Title: Plasma proteins in a rare genetic skin disease compared with control patients, measured by diaPASEF with nanoElute chromatography

Undepleted EDTA plasma from patients with a rare inherited dermatological disease was compared with plasma from age-matched control patients, using data-independent acquisition with ion mobility separation. Serum amyloid A and C-reactive protein are acute-phase proteins made by the liver, and their blood levels can rise many-fold during inflammation. Plasma composition differs considerably between individuals.

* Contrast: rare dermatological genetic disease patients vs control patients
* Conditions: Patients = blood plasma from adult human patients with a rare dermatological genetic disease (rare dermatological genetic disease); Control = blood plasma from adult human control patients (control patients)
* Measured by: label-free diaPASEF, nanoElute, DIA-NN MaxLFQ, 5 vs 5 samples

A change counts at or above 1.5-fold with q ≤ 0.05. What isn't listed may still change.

Of 500 proteins compared, 20 were higher and 21 lower in “Patients” than in “Control”.

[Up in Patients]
{"Gene name": "SAA2", "Protein": "Serum amyloid A-2 protein", "Fold": "95-fold", "Same direction in": "5/5", "q": 0.006}
{"Gene name": "SAA1", "Protein": "Serum amyloid A-1 protein", "Fold": "44-fold", "Same direction in": "5/5", "q": 0.006}
{"Gene name": "CRP", "Protein": "C-reactive protein", "Fold": "17-fold", "Same direction in": "5/5", "q": 0.008}
{"Gene name": "IGHV3-38", "Protein": "Probable non-functional immunoglobulin heavy variable 3-38", "Fold": "6.1-fold", "Same direction in": "5/5", "q": 0.02}
{"Gene name": "IGHG4", "Protein": "Immunoglobulin heavy constant gamma 4", "Fold": "5.4-fold", "Same direction in": "5/5", "q": 0.02}
{"Gene name": "FGL1", "Protein": "Fibrinogen-like protein 1", "Fold": "4-fold", "Same direction in": "5/5", "q": 0.02}
{"Gene name": "IGLL1", "Protein": "Immunoglobulin lambda-like polypeptide 1", "Fold": "3.8-fold", "Same direction in": "5/5", "q": 0.02}
{"Gene name": "PZP", "Protein": "Pregnancy zone protein", "Fold": "3.2-fold", "Same direction in": "5/5", "q": 0.02}
{"Gene name": "IGHG2", "Protein": "Immunoglobulin heavy constant gamma 2", "Fold": "3.1-fold", "Same direction in": "5/5", "q": 0.02}
{"Gene name": "P0DOX2", "Protein": "Immunoglobulin alpha-2 heavy chain", "Fold": "3-fold", "Same direction in": "5/5", "q": 0.05}
{"Gene name": "IGHA1", "Protein": "Immunoglobulin heavy constant alpha 1", "Fold": "2.7-fold", "Same direction in": "5/5", "q": 0.01}
{"Gene name": "PDLIM1", "Protein": "PDZ and LIM domain protein 1", "Fold": "2.3-fold", "Same direction in": "5/5", "q": 0.05}
{"Gene name": "IGKV3-7", "Protein": "Probable non-functional immunoglobulin kappa variable 3-7", "Fold": "2.1-fold", "Same direction in": "4/4", "q": 0.02}
{"Gene name": "IGHV3-72", "Protein": "Immunoglobulin heavy variable 3-72", "Fold": "1.9-fold", "Same direction in": "5/5", "q": 0.04}
{"Gene name": "APCS", "Protein": "Serum amyloid P-component", "Fold": "1.9-fold", "Same direction in": "5/5", "q": 0.01}
{"Gene name": "IGKV4-1", "Protein": "Immunoglobulin kappa variable 4-1", "Fold": "1.9-fold", "Same direction in": "5/5", "q": 0.02}
{"Gene name": "LRG1", "Protein": "Leucine-rich alpha-2-glycoprotein", "Fold": "1.9-fold", "Same direction in": "5/5", "q": 0.02}
{"Gene name": "LBP", "Protein": "Lipopolysaccharide-binding protein", "Fold": "1.8-fold", "Same direction in": "5/5", "q": 0.03}
{"Gene name": "IGKV1-5", "Protein": "Immunoglobulin kappa variable 1-5", "Fold": "1.7-fold", "Same direction in": "5/5", "q": 0.02}
{"Gene name": "ORM1", "Protein": "Alpha-1-acid glycoprotein 1", "Fold": "1.7-fold", "Same direction in": "5/5", "q": 0.03}

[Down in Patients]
{"Gene": "FN1", "Protein": "Fibronectin", "Fold": "5.3-fold", "Same direction in": "5/5", "q": 0.02}
{"Gene": "FABP5", "Protein": "Fatty acid-binding protein 5", "Fold": "3.6-fold", "Same direction in": "3/3", "q": 0.04}
{"Gene": "ACAN", "Protein": "Aggrecan core protein", "Fold": "2.9-fold", "Same direction in": "5/5", "q": 0.02}
{"Gene": "DPP4", "Protein": "Dipeptidyl peptidase 4", "Fold": "2.5-fold", "Same direction in": "5/5", "q": 0.02}
{"Gene": "COL1A1", "Protein": "Collagen alpha-1(I) chain", "Fold": "2.5-fold", "Same direction in": "3/3", "q": 0.03}
{"Gene": "CRTAC1", "Protein": "Cartilage acidic protein 1", "Fold": "2.4-fold", "Same direction in": "5/5", "q": 0.02}
{"Gene": "POSTN", "Protein": "Periostin", "Fold": "2.3-fold", "Same direction in": "5/5", "q": 0.01}
{"Gene": "EXTL2", "Protein": "Exostosin-like 2", "Fold": "2.3-fold", "Same direction in": "3/3", "q": 0.03}
{"Gene": "GPLD1", "Protein": "Phosphatidylinositol-glycan-specific phospholipase D", "Fold": "2.2-fold", "Same direction in": "5/5", "q": 0.05}
{"Gene": "NEO1", "Protein": "Neogenin", "Fold": "2.2-fold", "Same direction in": "4/4", "q": 0.03}
{"Gene": "AOC3", "Protein": "Amine oxidase [copper-containing] 3", "Fold": "2.2-fold", "Same direction in": "5/5", "q": 0.01}
{"Gene": "PEPD", "Protein": "Xaa-Pro dipeptidase", "Fold": "2.1-fold", "Same direction in": "5/5", "q": 0.02}
{"Gene": "PI16", "Protein": "Peptidase inhibitor 16", "Fold": "2.1-fold", "Same direction in": "5/5", "q": 0.04}
{"Gene": "CD109", "Protein": "CD109 antigen", "Fold": "2-fold", "Same direction in": "5/5", "q": 0.01}
{"Gene": "PCYOX1", "Protein": "Prenylcysteine oxidase 1", "Fold": "2-fold", "Same direction in": "5/5", "q": 0.02}
{"Gene": "SERPINA4", "Protein": "Kallistatin", "Fold": "1.9-fold", "Same direction in": "5/5", "q": 0.02}
{"Gene": "GSN", "Protein": "Gelsolin", "Fold": "1.9-fold", "Same direction in": "5/5", "q": 0.04}
{"Gene": "FBLN1", "Protein": "Fibulin-1", "Fold": "1.9-fold", "Same direction in": "5/5", "q": 0.02}
{"Gene": "PGLYRP2", "Protein": "N-acetylmuramoyl-L-alanine amidase", "Fold": "1.9-fold", "Same direction in": "5/5", "q": 0.02}
{"Gene": "TNXB", "Protein": "Tenascin-X", "Fold": "1.8-fold", "Same direction in": "5/5", "q": 0.02}
{"Gene": "A2M", "Protein": "Alpha-2-macroglobulin", "Fold": "1.6-fold", "Same direction in": "5/5", "q": 0.02}

The largest increases are in serum amyloid A-1 and A-2 and C-reactive protein. Lipopolysaccharide-binding protein, leucine-rich alpha-2-glycoprotein, alpha-1-acid glycoprotein 1 and several immunoglobulins also rise, together pointing to a systemic inflammatory response in the patients. Decreases include fibronectin, collagen I, periostin, aggrecan, cartilage acidic protein 1, kallistatin and gelsolin, several of which are extracellular matrix proteins.